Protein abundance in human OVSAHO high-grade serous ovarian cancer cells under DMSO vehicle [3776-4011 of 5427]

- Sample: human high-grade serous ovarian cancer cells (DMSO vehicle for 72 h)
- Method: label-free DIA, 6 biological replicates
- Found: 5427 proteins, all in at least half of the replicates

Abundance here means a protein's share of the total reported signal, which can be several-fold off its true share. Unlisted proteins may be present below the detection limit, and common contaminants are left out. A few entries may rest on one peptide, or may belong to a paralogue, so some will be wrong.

SPTBN2 (Spectrin beta chain, non-erythrocytic 2): 15 ppm; DCUN1D5 (DCN1-like protein 5): 15 ppm; HMG20A (High mobility group protein 20A): 15 ppm; MRPL33 (Large ribosomal subunit protein bL33m): 15 ppm; TTC13 (Tetratricopeptide repeat protein 13): 15 ppm; NUB1 (NEDD8 ultimate buster 1): 15 ppm; SKIC2 (Superkiller complex protein 2): 15 ppm; CCDC9B (Coiled-coil domain-containing protein 9B): 15 ppm; DNAJC13 (DnaJ homolog subfamily C member 13): 15 ppm; POLR3D (DNA-directed RNA polymerase III subunit RPC4): 15 ppm; REPS2 (RalBP1-associated Eps domain-containing protein 2): 15 ppm; CUL2 (Cullin-2): 15 ppm; CASP4 (Caspase-4): 15 ppm; SNX7 (Sorting nexin-7): 15 ppm; MGME1 (Mitochondrial genome maintenance exonuclease 1): 15 ppm; SH3PXD2B (SH3 and PX domain-containing protein 2B): 15 ppm; COMMD6 (COMM domain-containing protein 6): 15 ppm; LMF2 (Lipase maturation factor 2): 15 ppm; ATRX (Transcriptional regulator ATRX): 15 ppm; CAMK2G (Calcium/calmodulin-dependent protein kinase type II subunit gamma): 15 ppm; RAB6D (Ras-related protein Rab-6D): 15 ppm; JUP (Junction plakoglobin): 15 ppm.
CXXC1 (CXXC-type zinc finger protein 1): 15 ppm; PRPF18 (Pre-mRNA-splicing factor 18): 15 ppm; TOR1AIP2 (Torsin-1A-interacting protein 2): 15 ppm; NUP42 (Nucleoporin NUP42): 15 ppm; SZRD1 (SUZ RNA-binding domain-containing): 15 ppm; LRRC20 (Leucine-rich repeat-containing protein 20): 15 ppm; ZKSCAN1 (Zinc finger protein with KRAB and SCAN domains 1): 15 ppm; HOMER1 (Homer protein homolog 1): 15 ppm; EXOSC7 (Exosome complex component RRP42): 15 ppm; SFXN3 (Sideroflexin-3): 15 ppm; ARL6IP5 (PRA1 family protein 3): 15 ppm; OVCA2 (Esterase OVCA2): 15 ppm; SNX27 (Sorting nexin-27): 15 ppm; VAV2 (Guanine nucleotide exchange factor VAV2): 15 ppm; HIBCH (3-hydroxyisobutyryl-CoA hydrolase, mitochondrial): 15 ppm; FAM8A1 (Protein FAM8A1): 15 ppm; PKP4 (Plakophilin-4): 15 ppm; TMED1 (Transmembrane emp24 domain-containing protein 1): 15 ppm; GNA13 (Guanine nucleotide-binding protein subunit alpha-13): 15 ppm; THG1L (Probable tRNA(His) guanylyltransferase): 15 ppm; STX8 (Syntaxin-8): 15 ppm; MAP4K4 (Mitogen-activated protein kinase kinase kinase kinase 4): 15 ppm.
CHMP2A (Charged multivesicular body protein 2a): 15 ppm; RAB9A (Ras-related protein Rab-9A): 15 ppm; GDE1 (Glycerophosphodiester phosphodiesterase 1): 15 ppm; ARFGEF1 (Brefeldin A-inhibited guanine nucleotide-exchange protein 1): 15 ppm; NR3C1 (Glucocorticoid receptor): 15 ppm; TEDC1 (Tubulin epsilon and delta complex protein 1): 15 ppm; IFT46 (Intraflagellar transport protein 46 homolog): 15 ppm; QTRT2 (Queuine tRNA-ribosyltransferase accessory subunit 2): 15 ppm; C19orf25 (UPF0449 protein C19orf25): 15 ppm; ELMO2 (Engulfment and cell motility protein 2): 15 ppm; SGF29 (SAGA-associated factor 29): 15 ppm; WRNIP1 (ATPase WRNIP1): 15 ppm; TTC9C (Tetratricopeptide repeat protein 9C): 15 ppm; USP11 (Ubiquitin carboxyl-terminal hydrolase 11): 15 ppm; INTS13 (Integrator complex subunit 13): 15 ppm; EMC8 (ER membrane protein complex subunit 8): 15 ppm; ACOT8 (Acyl-coenzyme A thioesterase 8): 15 ppm; ATR (Serine/threonine-protein kinase ATR): 15 ppm; WDR12 (Ribosome biogenesis protein WDR12): 15 ppm; SEPTIN6 (Septin-6): 15 ppm; CCNB1 (G2/mitotic-specific cyclin-B1): 15 ppm; VPS33B (Vacuolar protein sorting-associated protein 33B): 15 ppm.
NPEPL1 (Probable aminopeptidase NPEPL1): 15 ppm; CDC23 (Cell division cycle protein 23 homolog): 15 ppm; IPO8 (Importin-8): 15 ppm; ITM2B (Integral membrane protein 2B): 15 ppm; XRN1 (5'-3' exoribonuclease 1): 15 ppm; CSNK1A1 (Casein kinase I isoform alpha): 14 ppm; MTFP1 (Mitochondrial fission process protein 1): 14 ppm; GALNT7 (N-acetylgalactosaminyltransferase 7): 14 ppm; DYNLT1 (Dynein light chain Tctex-type 1): 14 ppm; CUTC (Copper homeostasis protein cutC homolog): 14 ppm; GOPC (Golgi-associated PDZ and coiled-coil motif-containing protein): 14 ppm; PPP1R3D (Protein phosphatase 1 regulatory subunit 3D): 14 ppm; CACNA2D1 (Voltage-dependent calcium channel subunit alpha-2/delta-1): 14 ppm; TDRD7 (Tudor domain-containing protein 7): 14 ppm; HOOK2 (Protein Hook homolog 2): 14 ppm; AFG2B (ATPase family gene 2 protein homolog B): 14 ppm; GCLC (Glutamate--cysteine ligase catalytic subunit): 14 ppm; CWC27 (Spliceosome-associated protein CWC27 homolog): 14 ppm; CCDC43 (Coiled-coil domain-containing protein 43): 14 ppm; MUL1 (Mitochondrial ubiquitin ligase activator of NFKB 1): 14 ppm; MPRIP (Myosin phosphatase Rho-interacting protein): 14 ppm; SPIN1 (Spindlin-1): 14 ppm.
FYCO1 (FYVE and coiled-coil domain-containing protein 1): 14 ppm; CASC3 (Protein CASC3): 14 ppm; MTPAP (Poly(A) RNA polymerase, mitochondrial): 14 ppm; DVL2 (Segment polarity protein dishevelled homolog DVL-2): 14 ppm; MRPL57 (Large ribosomal subunit protein mL63): 14 ppm; C18orf32 (UPF0729 protein C18orf32): 14 ppm; TPBG (Trophoblast glycoprotein): 14 ppm; TPRKB (EKC/KEOPS complex subunit TPRKB): 14 ppm; ARHGAP35 (Rho GTPase-activating protein 35): 14 ppm; MAPRE3 (Microtubule-associated protein RP/EB family member 3): 14 ppm; SERPINE2 (Glia-derived nexin): 14 ppm; AACS (Acetoacetyl-CoA synthetase): 14 ppm; STRIP1 (Striatin-interacting protein 1): 14 ppm; WDR13 (WD repeat-containing protein 13): 14 ppm; DGLUCY (D-glutamate cyclase, mitochondrial): 14 ppm; NUP210 (Nuclear pore membrane glycoprotein 210): 14 ppm; CHMP4C (Charged multivesicular body protein 4c): 14 ppm; PLEKHA7 (Pleckstrin homology domain-containing family A member 7): 14 ppm; TP53I3 (Quinone oxidoreductase PIG3): 14 ppm; PCIF1 (mRNA (2'-O-methyladenosine-N(6)-)-methyltransferase): 14 ppm; GIT2 (ARF GTPase-activating protein GIT2): 14 ppm; KPNA3 (Importin subunit alpha-4): 14 ppm.
CDKAL1 (Threonylcarbamoyladenosine tRNA methylthiotransferase): 14 ppm; CFAP298 (Cilia- and flagella-associated protein 298): 14 ppm; NIPBL (Nipped-B-like protein): 14 ppm; MLLT1 (Protein ENL): 14 ppm; TBC1D13 (TBC1 domain family member 13): 14 ppm; JAGN1 (Protein jagunal homolog 1): 14 ppm; CERT1 (Ceramide transfer protein): 14 ppm; SLC27A4 (Long-chain fatty acid transport protein 4): 14 ppm; CTDSPL2 (CTD small phosphatase-like protein 2): 14 ppm; PATL1 (Protein PAT1 homolog 1): 14 ppm; INTS12 (Integrator complex subunit 12): 14 ppm; ARHGEF12 (Rho guanine nucleotide exchange factor 12): 14 ppm; YTHDC2 (3'-5' RNA helicase YTHDC2): 14 ppm; ABCF3 (ATP-binding cassette sub-family F member 3): 14 ppm; RBMS2 (RNA-binding motif, single-stranded-interacting protein 2): 14 ppm; PSMB8 (Proteasome subunit beta type-8): 14 ppm; SDE2 (Splicing regulator SDE2): 14 ppm; PDCD2L (Programmed cell death protein 2-like): 14 ppm; LANCL2 (LanC-like protein 2): 14 ppm; RBBP6 (E3 ubiquitin-protein ligase RBBP6): 14 ppm; ERCC5 (DNA excision repair protein ERCC-5): 14 ppm; AFF4 (AF4/FMR2 family member 4): 14 ppm.
GLUL (Glutamine synthetase): 14 ppm; PARP12 (Protein mono-ADP-ribosyltransferase PARP12): 14 ppm; MMS19 (MMS19 nucleotide excision repair protein homolog): 14 ppm; HSPA13 (Heat shock 70 kDa protein 13): 14 ppm; NLN (Neurolysin, mitochondrial): 14 ppm; AGO3 (Protein argonaute-3): 14 ppm; KDSR (3-ketodihydrosphingosine reductase): 14 ppm; MAP1A (Microtubule-associated protein 1A): 14 ppm; FSD1 (Fibronectin type III and SPRY domain-containing protein 1): 14 ppm; EIF1AD (Probable RNA-binding protein EIF1AD): 14 ppm; ATL2 (Atlastin-2): 14 ppm; EFHD1 (EF-hand domain-containing protein D1): 14 ppm; LSM4 (U6 snRNA-associated Sm-like protein LSm4): 14 ppm; CYB5R2 (NADH-cytochrome b5 reductase 2): 14 ppm; PLCB3 (1-phosphatidylinositol 4,5-bisphosphate phosphodiesterase beta-3): 14 ppm; GINS1 (DNA replication complex GINS protein PSF1): 14 ppm; ALKBH6 (Probable RNA/DNA demethylase ALKBH6): 14 ppm; COMMD7 (COMM domain-containing protein 7): 14 ppm; MCRIP2 (MAPK regulated corepressor interacting protein 2): 14 ppm; LTN1 (E3 ubiquitin-protein ligase listerin): 14 ppm; CEP43 (Centrosomal protein 43): 14 ppm; TTC17 (Tetratricopeptide repeat protein 17): 14 ppm.
ILKAP (Integrin-linked kinase-associated serine/threonine phosphatase 2C): 14 ppm; HPS6 (BLOC-2 complex member HPS6): 14 ppm; GLE1 (mRNA export factor GLE1): 14 ppm; MRPL39 (Large ribosomal subunit protein mL39): 14 ppm; NDUFAF3 (NADH dehydrogenase [ubiquinone] 1 alpha subcomplex assembly factor 3): 14 ppm; ARSA (Arylsulfatase A): 14 ppm; VPS11 (Vacuolar protein sorting-associated protein 11 homolog): 14 ppm; SMPDL3B (Acid sphingomyelinase-like phosphodiesterase 3b): 14 ppm; PCBD2 (Pterin-4-alpha-carbinolamine dehydratase 2): 14 ppm; RXRB (Retinoic acid receptor RXR-beta): 14 ppm; POLR1B (DNA-directed RNA polymerase I subunit RPA2): 14 ppm; PPP4R3A (Serine/threonine-protein phosphatase 4 regulatory subunit 3A): 14 ppm; REL (Proto-oncogene c-Rel): 14 ppm; ZC3H18 (Zinc finger CCCH domain-containing protein 18): 14 ppm; CUX1 (Homeobox protein cut-like 1): 14 ppm; MAP2K4 (Dual specificity mitogen-activated protein kinase kinase 4): 14 ppm; CLASP1 (CLIP-associating protein 1): 14 ppm; MSH3 (DNA mismatch repair protein Msh3): 14 ppm; TERF2IP (Telomeric repeat-binding factor 2-interacting protein 1): 14 ppm; HTRA1 (Serine protease HTRA1): 14 ppm; TAF4 (Transcription initiation factor TFIID subunit 4): 14 ppm; TIMM23/TIMM23B (Mitochondrial import inner membrane translocase subunit Tim23): 14 ppm.
DIS3 (Exosome complex exonuclease RRP44): 14 ppm; ZNF687 (Zinc finger protein 687): 14 ppm; TIMM22 (Mitochondrial import inner membrane translocase subunit Tim22): 14 ppm; EP400 (E1A-binding protein p400): 14 ppm; ANK3 (Ankyrin-3): 14 ppm; ROCK1 (Rho-associated protein kinase 1): 14 ppm; LONRF2 (LON peptidase N-terminal domain and RING finger protein 2): 14 ppm; TRIP4 (Activating signal cointegrator 1): 14 ppm; RABGAP1L (Rab GTPase-activating protein 1-like): 14 ppm; MRPL30 (Large ribosomal subunit protein uL30m): 14 ppm; GLMP (Glycosylated lysosomal membrane protein): 14 ppm; RFT1 (Man(5)GlcNAc(2)-PP-dolichol translocation protein RFT1): 14 ppm; CDC27 (Cell division cycle protein 27 homolog): 14 ppm; DHX33 (ATP-dependent RNA helicase DHX33): 14 ppm; ABCC4 (ATP-binding cassette sub-family C member 4): 14 ppm; ZNF318 (Zinc finger protein 318): 14 ppm; CIAO2A (Cytosolic iron-sulfur assembly component 2A): 14 ppm; MED22 (Mediator of RNA polymerase II transcription subunit 22): 14 ppm; FHIP2A (FHF complex subunit HOOK interacting protein 2A): 14 ppm; MRM1 (rRNA methyltransferase 1, mitochondrial): 14 ppm; CDC37L1 (Hsp90 co-chaperone Cdc37-like 1): 14 ppm; TNIP1 (TNFAIP3-interacting protein 1): 14 ppm.
GPATCH1 (G patch domain-containing protein 1): 14 ppm; NCOR1 (Nuclear receptor corepressor 1): 14 ppm; QNG1 (Queuosine 5'-phosphate N-glycosylase/hydrolase): 14 ppm; CGREF1 (Cell growth regulator with EF hand domain protein 1): 14 ppm; ANKFY1 (Rabankyrin-5): 13 ppm; SLX9 (Ribosome biogenesis protein SLX9 homolog): 13 ppm; ZFC3H1 (Zinc finger C3H1 domain-containing protein): 13 ppm; TFIP11 (Tuftelin-interacting protein 11): 13 ppm; PTPRM (Receptor-type tyrosine-protein phosphatase mu): 13 ppm; TMEM223 (Transmembrane protein 223): 13 ppm; ARAF (Serine/threonine-protein kinase A-Raf): 13 ppm; GOLGA4 (Golgin subfamily A member 4): 13 ppm; IGF2 (Insulin-like growth factor 2): 13 ppm; ZNF330 (Zinc finger protein 330): 13 ppm; SLMAP (Sarcolemmal membrane-associated protein): 13 ppm; APC (Adenomatous polyposis coli protein): 13 ppm; BRCC3 (Lys-63-specific deubiquitinase BRCC36): 13 ppm; COG1 (Conserved oligomeric Golgi complex subunit 1): 13 ppm; FMNL3 (Formin-like protein 3): 13 ppm; FAM117B (Protein FAM117B): 13 ppm; SLC12A9 (Solute carrier family 12 member 9): 13 ppm; TMED8 (Protein TMED8): 13 ppm.
BAG5 (BAG family molecular chaperone regulator 5): 13 ppm; MALT1 (Mucosa-associated lymphoid tissue lymphoma translocation protein 1): 13 ppm; ZNF24 (Zinc finger protein 24): 13 ppm; HAUS5 (HAUS augmin-like complex subunit 5): 13 ppm; TRIM3 (Tripartite motif-containing protein 3): 13 ppm; PGM3 (Phosphoacetylglucosamine mutase): 13 ppm; XIAP (E3 ubiquitin-protein ligase XIAP): 13 ppm; ZNHIT2 (Zinc finger HIT domain-containing protein 2): 13 ppm; DPH5 (Diphthine methyl ester synthase): 13 ppm; BLOC1S5 (Biogenesis of lysosome-related organelles complex 1 subunit 5): 13 ppm; ATG4B (Cysteine protease ATG4B): 13 ppm; RPAP2 (Putative RNA polymerase II subunit B1 CTD phosphatase RPAP2): 13 ppm; RFC1 (Replication factor C subunit 1): 13 ppm; TP53I11 (Tumor protein p53-inducible protein 11): 13 ppm; TAF8 (Transcription initiation factor TFIID subunit 8): 13 ppm; EPHB2 (Ephrin type-B receptor 2): 13 ppm.